LUM – LRRNT domain-containing protein, Cavia porcellus [A0A286XVU9]

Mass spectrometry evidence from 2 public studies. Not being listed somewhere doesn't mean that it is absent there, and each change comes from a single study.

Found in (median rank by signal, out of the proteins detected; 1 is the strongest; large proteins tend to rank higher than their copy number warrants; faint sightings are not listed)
sclera [no. 120 of 6100 (1 study)]
cochlea [no. 210 of 1300 (1 study)]
choroid [no. 540 of 6700 (1 study)]